# CG17633 (Zinc carboxypeptidase A 1), Drosophila melanogaster

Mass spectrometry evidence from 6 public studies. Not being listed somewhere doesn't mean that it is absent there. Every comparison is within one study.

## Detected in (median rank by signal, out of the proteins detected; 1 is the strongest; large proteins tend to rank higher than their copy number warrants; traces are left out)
midgut; no. 620 of 1400 (1 study)
prepupa; no. 2600 of 6900 (1 study)
larva; no. 2400 of 5100 (2 studies, 2300 to 2500)
whole body; no. 2700 of 4900 (2 studies, 2000 to 3400)

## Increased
whole third instar Drosophila melanogaster larvae; heterozygous dilp1 mutation vs mtDNA mutator alone: 2x (n=4)

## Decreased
dissected guts of adult male Drosophila melanogaster; P. entomophila infection (6 h) vs uninfected: 5.1x (n=5)
dissected guts of adult male Drosophila melanogaster; P. entomophila infection (16 h) vs uninfected: 12x (n=5)
dissected guts of adult female Drosophila melanogaster; P. entomophila infection (16 h) vs uninfected: 27x (n=5)